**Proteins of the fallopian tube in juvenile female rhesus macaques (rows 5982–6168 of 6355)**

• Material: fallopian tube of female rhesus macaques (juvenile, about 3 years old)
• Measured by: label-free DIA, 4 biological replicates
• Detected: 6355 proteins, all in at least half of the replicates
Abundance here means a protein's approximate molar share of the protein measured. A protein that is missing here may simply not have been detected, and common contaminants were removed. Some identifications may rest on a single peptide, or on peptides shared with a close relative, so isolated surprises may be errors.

ATP9A (Phospholipid-transporting ATPase) [A0A1D5Q0L3]: 1.2 ppm, seen in 2 of 4; F7G2S7: 1.2 ppm, seen in 3 of 4; DTNB (Dystrobrevin) [F6VPA1]: 1.2 ppm, seen in 2 of 4; ABCC4 (Multidrug resistance-associated protein 4) [F7ENH5]: 1.2 ppm, seen in 2 of 4; SOX3 (SRY-box transcription factor 3) [F6XQU8]: 1.2 ppm, seen in 2 of 4; PSAT1 (Phosphoserine aminotransferase) [F7H2J6]: 1.2 ppm, seen in 2 of 4; A0A1D5QV07: 1.2 ppm, seen in 2 of 4; GIMAP5 (GTPase IMAP family member 5) [H9EY93]: 1.2 ppm, seen in 3 of 4; GAS2L2 (Growth arrest specific 2 like 2) [F6Z9H0]: 1.2 ppm, seen in 2 of 4; ARHGAP6 (Rho GTPase activating protein 6) [F7H5F6]: 1.2 ppm, seen in 2 of 4; CCDC115 (Vacuolar ATPase assembly protein VMA22) [F7A529]: 1.2 ppm, seen in 2 of 4; TCP11L2 (T-complex 11 like 2) [F6S8U5]: 1.2 ppm, seen in 2 of 4; HMG20A (High mobility group protein 20A) [G7MYE9]: 1.2 ppm, seen in 2 of 4; F6Y2W7 (60S ribosomal protein L7-like 1): 1.2 ppm, seen in 2 of 4; SLC8A2 (Solute carrier family 8 member A2) [F7GBU5]: 1.2 ppm, seen in 2 of 4; EGK_13570 (Leucine-rich repeat and WD repeat-containing protein 1) [G7MNX9]: 1.2 ppm, seen in 2 of 4; MAK16 (Protein MAK16 homolog) [F6QME5]: 1.2 ppm, seen in 2 of 4; F6S4C1: 1.2 ppm, seen in 2 of 4; CYP2S1 (Cytochrome P450) [F6Z1D0]: 1.2 ppm, seen in 2 of 4; C9H10orf53 (Chromosome 9 C10orf53 homolog) [A0A1D5RK91]: 1.2 ppm, seen in 2 of 4; YIPF1 (Protein YIPF) [F7CNA0]: 1.2 ppm, seen in 3 of 4; PPBP (C-X-C motif chemokine) [F6SCP6]: 1.2 ppm, seen in 3 of 4.
CFAP184 (Cilia and flagella associated protein 184) [F6PQR8]: 1.2 ppm, seen in 2 of 4; POT1 (Protection of telomeres protein 1) [F7C0D3]: 1.2 ppm, seen in 3 of 4; MTSS2 (MTSS I-BAR domain containing 2) [A0A1D5QYL3]: 1.2 ppm, seen in 2 of 4; RARRES1 (Retinoic acid receptor responder 1) [F6VQP5]: 1.2 ppm, seen in 2 of 4; DLEC1 (DLEC1 cilia and flagella associated protein) [F6SRJ1]: 1.2 ppm, seen in 2 of 4; PRR12 (Proline rich 12) [A0A1D5R9C1]: 1.2 ppm, seen in 2 of 4; EXD2 (Exonuclease 3'-5' domain-containing protein 2) [I0FT23]: 1.2 ppm, seen in 2 of 4; JMJD7 (Bifunctional peptidase and (3S)-lysyl hydroxylase JMJD7) [H9FNB8]: 1.2 ppm, seen in 2 of 4; F6Z628: 1.2 ppm, seen in 2 of 4; CACNB2 (Voltage-dependent L-type calcium channel subunit beta-2) [A0A1D5R992]: 1.2 ppm, seen in 2 of 4; A0A1D5R7D6: 1.2 ppm, seen in 2 of 4; A0A1D5RG29: 1.2 ppm, seen in 2 of 4; LRRC8C (Volume-regulated anion channel subunit LRRC8C) [F7HLE0]: 1.2 ppm, seen in 2 of 4; C6 (Complement component C6) [F7HG52]: 1.2 ppm, seen in 2 of 4; SBF2 (SET binding factor 2) [F7HJS9]: 1.2 ppm, seen in 2 of 4; FERMT3 (FERM domain containing kindlin 3) [F6T960]: 1.2 ppm, seen in 2 of 4; CEP70 (Centrosomal protein of 70 kDa) [A0A1D5Q8I5]: 1.2 ppm, seen in 2 of 4; F7EXI4: 1.2 ppm, seen in 2 of 4; IQCK (IQ motif containing K) [F7HMZ8]: 1.2 ppm, seen in 2 of 4; TRAPPC9 (Trafficking protein particle complex subunit 9) [A0A1D5QZJ0]: 1.2 ppm, seen in 2 of 4; KLF5 (Progesterone immunomodulatory binding factor 1) [A0A1D5QQC6]: 1.2 ppm, seen in 2 of 4; MBP (Myelin basic protein) [A0A1D5QD23]: 1.2 ppm, seen in 2 of 4.
EGK_17554 (Uncharacterized protein) [G7MXL4]: 1.2 ppm, seen in 2 of 4; A0A1D5Q3C9: 1.2 ppm, seen in 2 of 4; EGK_06692 (Microtubule associated protein 6) [G7NEC9]: 1.2 ppm, seen in 2 of 4; CCNT1 (Cyclin T1) [F7AQL5]: 1.2 ppm, seen in 2 of 4; MRPS24 (Up-regulator of cell proliferation) [A0A1D5Q6P6]: 1.2 ppm, seen in 2 of 4; NQO2 (Ribosyldihydronicotinamide dehydrogenase [quinone]) [F6THB0]: 1.2 ppm, seen in 2 of 4; MDN1 (Midasin) [A0A1D5RFT0]: 1.2 ppm, seen in 2 of 4; MCC (MCC regulator of WNT signaling pathway) [A0A1D5Q4C5]: 1.2 ppm, seen in 2 of 4; SPEF2 (Sperm flagellar 2) [F6Y3A3]: 1.2 ppm, seen in 2 of 4; DNMBP (Dynamin-binding protein) [A0A1D5QJ93]: 1.2 ppm, seen in 2 of 4; F7FB62: 1.2 ppm, seen in 2 of 4; ANKRD17 (Ankyrin repeat domain-containing protein 17) [H9F9K7]: 1.1 ppm, seen in 2 of 4; A0A1D5R9T0: 1.1 ppm, seen in 2 of 4; NKAP (NFKB activating protein) [F7EB44]: 1.1 ppm, seen in 2 of 4; BBS9 (Bardet-Biedl syndrome 9) [F7HDG2]: 1.1 ppm, seen in 2 of 4; TAPBPL (Tapasin-related protein) [F7BYR4]: 1.1 ppm, seen in 2 of 4; A0A1D5Q4R3: 1.1 ppm, seen in 2 of 4; NOL7 (Nucleolar protein 7) [F7EZ59]: 1.1 ppm, seen in 2 of 4; ZNF800 (Zinc finger protein 800) [F6PLU8]: 1.1 ppm, seen in 2 of 4; MICU2 (Mitochondrial calcium uptake 2) [A0A1D5R714]: 1.1 ppm, seen in 2 of 4; LGALS8 (Galectin) [F6UKX3]: 1.1 ppm, seen in 2 of 4; ARHGAP35 (Rho GTPase-activating protein 35) [A0A1D5QQ64]: 1.1 ppm, seen in 2 of 4.
NOSIP (Nitric oxide synthase-interacting protein) [A0A1D5RG47]: 1.1 ppm, seen in 2 of 4; CASKIN2 (CASK interacting protein 2) [F7H5Q2]: 1.1 ppm, seen in 2 of 4; TSPAN3 (Tetraspanin) [A0A1D5Q7T5]: 1.1 ppm, seen in 2 of 4; YME1L1 (ATP-dependent zinc metalloprotease YME1L1) [A0A1D5Q861]: 1.1 ppm, seen in 2 of 4; EGK_06286 (Protein FAM180B) [G7NDF1]: 1.1 ppm, seen in 2 of 4; CIMIP2B (Ciliary microtubule inner protein 2B) [F7GT61]: 1.1 ppm, seen in 2 of 4; PLEKHA6 (Pleckstrin homology domain containing A6) [A0A1D5RDE6]: 1.1 ppm, seen in 2 of 4; MRPL57 (Mitochondrial ribosomal protein L57) [F6VXN0]: 1.1 ppm, seen in 2 of 4; A0A1D5R074: 1.1 ppm, seen in 2 of 4; CFHR2 (Complement factor H related 5) [F6XAC5]: 1.1 ppm, seen in 2 of 4; TIMMDC1 (Complex I assembly factor TIMMDC1, mitochondrial) [F7GYD5]: 1.1 ppm, seen in 2 of 4; CNKSR3 (CNKSR family member 3) [F7FPP3]: 1.1 ppm, seen in 2 of 4; ANAPC5 (Anaphase-promoting complex subunit 5) [F6QD77]: 1.1 ppm, seen in 2 of 4; ENTPD5 (nucleoside diphosphate phosphatase) [F7ANV4]: 1.1 ppm, seen in 2 of 4; F6W9R6: 1.1 ppm, seen in 2 of 4; UBR3 (E3 ubiquitin-protein ligase) [F7GM61]: 1.1 ppm, seen in 2 of 4; INTS11 (Integrator complex subunit 11) [F6RDB0]: 1.1 ppm, seen in 2 of 4; QSOX2 (Sulfhydryl oxidase) [F7AGY8]: 1.1 ppm, seen in 2 of 4; CIAO3 (Cytosolic iron-sulfur assembly component 3) [F7HDS4]: 1.1 ppm, seen in 2 of 4; A0A1D5R4F3: 1.1 ppm, seen in 2 of 4; LEPROT (Leptin receptor gene-related protein) [A0A1D5QKZ6]: 1.1 ppm, seen in 2 of 4; CCDC134 (Coiled-coil domain containing 134) [F7C028]: 1.1 ppm, seen in 2 of 4.
TRAF6 (TNF receptor-associated factor 6) [B6CJY5]: 1.1 ppm, seen in 2 of 4; ANKRD44 (Ankyrin repeat domain 44) [A0A1D5Q9C1]: 1.1 ppm, seen in 2 of 4; FAM83H (Family with sequence similarity 83 member H) [F7BZ38]: 1.1 ppm, seen in 2 of 4; SCAF11 (SR-related CTD associated factor 11) [F7HT89]: 1.1 ppm, seen in 2 of 4; DDX10 (ATP-dependent RNA helicase) [F7BIN5]: 1.1 ppm, seen in 2 of 4; EGK_07132 (39S ribosomal protein L41, mitochondrial) [G7NET1]: 1.1 ppm, seen in 2 of 4; URI1 (Protein NNX3) [A0A1D5QYH3]: 1.1 ppm, seen in 2 of 4; TXNDC9 (Thioredoxin domain-containing protein 9) [F6YEB0]: 1.1 ppm, seen in 2 of 4; ASB11 (Ankyrin repeat and SOCS box containing 11) [F7AW27]: 1.1 ppm, seen in 2 of 4; PHF1 (PHD finger protein 1) [A0A1D5R364]: 1.1 ppm, seen in 2 of 4; EGK_05097 (Vitellogenin domain-containing protein) [G7N9H7]: 1.1 ppm, seen in 2 of 4; A0A1D5Q0S3 (Uncharacterized protein): 1.1 ppm, seen in 2 of 4; F6U213: 1.1 ppm, seen in 2 of 4; SBF1 (SET binding factor 1) [F7EE40]: 1.1 ppm, seen in 2 of 4; TCAF1 (TRPM8 channel associated factor 1) [F7DCA7]: 1.1 ppm, seen in 2 of 4; TUBGCP4 (Gamma-tubulin complex component) [A0A1D5QGH8]: 1.1 ppm, seen in 2 of 4; A0A1D5QM68: 1.1 ppm, seen in 2 of 4; A0A1D5QT70: 1.1 ppm, seen in 2 of 4; PHF3 (PHD finger protein 3) [F7H0T5]: 1.1 ppm, seen in 2 of 4; FERRY3 (FERRY endosomal RAB5 effector complex subunit 3) [F6WBF0]: 1.1 ppm, seen in 2 of 4; A0A1D5Q4Q2: 1.1 ppm, seen in 2 of 4; A0A1D5QM85: 1.1 ppm, seen in 2 of 4.
MED14 (Mediator of RNA polymerase II transcription subunit 14) [A0A1D5Q627]: 1.1 ppm, seen in 2 of 4; A0A1D5RGN3: 1.1 ppm, seen in 2 of 4; F6ZGN9: 1.1 ppm, seen in 2 of 4; LIMCH1 (LIM and calponin homology domains 1) [A0A1D5QQ32]: 1.1 ppm, seen in 2 of 4; IMPA2 (Inositol-1-monophosphatase) [F7D8V3]: 1.1 ppm, seen in 2 of 4; PNPLA6 (lysophospholipase) [A0A1D5Q354]: 1.1 ppm, seen in 2 of 4; SCD5 (Stearoyl-CoA desaturase 5) [F6TFW3]: 1 ppm, seen in 2 of 4; EGK_05431 (U3 small nucleolar ribonucleoprotein protein MPP10) [G7NAB0]: 1 ppm, seen in 2 of 4; EGK_03017 (CRIB domain-containing protein) [G7N3S8]: 1 ppm, seen in 2 of 4; SLC1A4 (Amino acid transporter) [F6PUX4]: 1 ppm, seen in 2 of 4; SLC4A4 (Anion exchange protein) [A0A1D5Q1H5]: 1 ppm, seen in 2 of 4; TP53BP2 (Tumor protein p53 binding protein 2) [F6TIP7]: 1 ppm, seen in 2 of 4; ARIH2 (RBR-type E3 ubiquitin transferase) [A0A1D5QI49]: 1 ppm, seen in 2 of 4; EGK_17039 (Coiled-coil domain containing 69) [G7MVN4]: 1 ppm, seen in 2 of 4; DCUN1D3 (DCN1-like protein) [F7AJ02]: 1 ppm, seen in 2 of 4; LRRC32 (Transforming growth factor beta activator LRRC32) [F6YRW1]: 1 ppm, seen in 3 of 4; ZKSCAN8 (Zinc finger protein with KRAB and SCAN domains 8) [F7EH74]: 1 ppm, seen in 2 of 4; TTC29 (Tetratricopeptide repeat protein 29) [F6T607]: 1 ppm, seen in 2 of 4; A0A1D5Q7L2: 1 ppm, seen in 2 of 4; LRRC34 (Leucine rich repeat containing 34) [F6PXM7]: 1 ppm, seen in 2 of 4; BTN3A3 (RING-type E3 ubiquitin transferase) [A0A330KVG5]: 1 ppm, seen in 2 of 4; TRAF2 (TNF receptor-associated factor) [F7C057]: 1 ppm, seen in 2 of 4.
ITFG2 (Integrin alpha FG-GAP repeat containing 2) [F6SX92]: 1 ppm, seen in 2 of 4; RAB27A (small monomeric GTPase) [F6PJI4]: 1 ppm, seen in 2 of 4; CAMK2A (calcium/calmodulin-dependent protein kinase) [F6TUX4]: 1 ppm, seen in 2 of 4; EGK_16756 (3'-5' RNA helicase YTHDC2) [G7MVJ8]: 1 ppm, seen in 2 of 4; LRRC36 (Leucine rich repeat containing 36) [F6WZR2]: 1 ppm, seen in 2 of 4; TOMM34 (Mitochondrial import receptor subunit TOM34) [F7AIG5]: 1 ppm, seen in 2 of 4; A0A1D5R788: 1 ppm, seen in 2 of 4; PTPN13 (Tyrosine-protein phosphatase non-receptor type 13) [F6S1D8]: 1 ppm, seen in 2 of 4; RUNDC1 (RUN domain-containing protein 1) [F7GZ78]: 1 ppm, seen in 2 of 4; Mamu-DPA1 (MHC class II protein) [A0A0M7B5U2]: 1 ppm, seen in 2 of 4; A0A1D5R8P1: 1 ppm, seen in 2 of 4; CRABP1 (Cellular retinoic acid binding protein 1) [F7HEV1]: 1 ppm, seen in 2 of 4; MAN2B2 (Alpha-mannosidase) [F7GM36]: 1 ppm, seen in 2 of 4; DRC7 (Dynein regulatory complex subunit 7) [F6STW0]: 0.99 ppm, seen in 2 of 4; A0A1D5QKQ3: 0.99 ppm, seen in 2 of 4; A0A1D5RJY7: 0.99 ppm, seen in 2 of 4; RNF113A (RING finger protein 113A) [F6V216]: 0.99 ppm, seen in 2 of 4; FER (Tyrosine-protein kinase) [F7GUD3]: 0.98 ppm, seen in 2 of 4; RASA3 (Ras GTPase-activating protein 3) [F6SWS4]: 0.98 ppm, seen in 2 of 4; F7EQF6: 0.98 ppm, seen in 2 of 4; PPIP5K2 (Inositol hexakisphosphate and diphosphoinositol-pentakisphosphate kinase) [A0A1D5Q532]: 0.98 ppm, seen in 2 of 4; A0A1D5Q6V5: 0.98 ppm, seen in 2 of 4.
Mamu-F (MHC class I protein) [A0A238U3L5]: 0.98 ppm, seen in 2 of 4; BID (BH3-interacting domain death agonist) [A0A1D5QH89]: 0.98 ppm, seen in 2 of 4; XPO5 (Exportin-5) [F6WAH0]: 0.98 ppm, seen in 2 of 4; G7NR15: 0.98 ppm, seen in 2 of 4; PLPP1 (Phospholipid phosphatase 1) [F7GWM4]: 0.98 ppm, seen in 2 of 4; REL (REL proto-onco, NF-kB subunit) [A0A1D5R4I0]: 0.98 ppm, seen in 2 of 4; RBM19 (RNA binding motif protein 19) [A0A1D5R518]: 0.97 ppm, seen in 2 of 4; EGK_21246 (Acetylserotonin O-methyltransferase) [G8F1G1]: 0.97 ppm, seen in 2 of 4; F7GTV9: 0.97 ppm, seen in 2 of 4; A0A1D5Q6Y4: 0.96 ppm, seen in 2 of 4; ELANE (Elastase, neutrophil expressed) [F6YCH7]: 0.96 ppm, seen in 2 of 4; USP28 (Ubiquitin carboxyl-terminal hydrolase 28) [F7GVG0]: 0.96 ppm, seen in 2 of 4; LRRC8A (Volume-regulated anion channel subunit LRRC8A) [F7E1A8]: 0.96 ppm, seen in 2 of 4; A0A1D5QKW1: 0.96 ppm, seen in 2 of 4; TAF4 (TATA-box binding protein associated factor 4) [F7E5W7]: 0.96 ppm, seen in 2 of 4; AFAP1 (Actin filament-associated protein 1) [A0A1D5QGJ2]: 0.95 ppm, seen in 2 of 4; A0A1D5RD96: 0.94 ppm, seen in 2 of 4; POLG (DNA polymerase subunit gamma-1) [F6VGG2]: 0.94 ppm, seen in 2 of 4; EGK_05010 (Contactin associated protein like 3) [G7N9F5]: 0.94 ppm, seen in 2 of 4; FAM83D (Probable ATP-dependent RNA helicase DHX35) [A0A1D5RKV5]: 0.94 ppm, seen in 2 of 4; LYRM2 (LYR motif-containing protein 2) [A0A1D5Q1D8]: 0.94 ppm, seen in 2 of 4; COL16A1 (Collagen alpha-1(XVI) chain) [F7FE47]: 0.94 ppm, seen in 2 of 4.
EGK_11526 (ILEI/PANDER domain-containing protein) [F7HIK0]: 0.93 ppm, seen in 2 of 4; S100A8 (Protein S100) [F6QJD8]: 0.93 ppm, seen in 2 of 4; DUSP12 (Dual specificity protein phosphatase 12) [G7MEB0]: 0.93 ppm, seen in 2 of 4; EGK_21107 (FAM50A/XAP5 C-terminal domain-containing protein) [G7NSL9]: 0.93 ppm, seen in 2 of 4; TRAF3IP2 (E3 ubiquitin ligase TRAF3IP2) [A0A1D5QEG8]: 0.93 ppm, seen in 2 of 4; A0A1D5QS72: 0.93 ppm, seen in 2 of 4; ACOX3 (Acyl-coenzyme A oxidase) [F7DPQ9]: 0.92 ppm, seen in 2 of 4; SNCA (Alpha-synuclein) [A0A1D5RI91]: 0.92 ppm, seen in 2 of 4; KIF18A (Kinesin-like protein) [F7GN26]: 0.92 ppm, seen in 3 of 4; LCAT (Phosphatidylcholine-sterol acyltransferase) [G7NQ76]: 0.9 ppm, seen in 2 of 4; SPIN3 (Spindlin family member 3) [A0A1D5R2G3]: 0.9 ppm, seen in 2 of 4.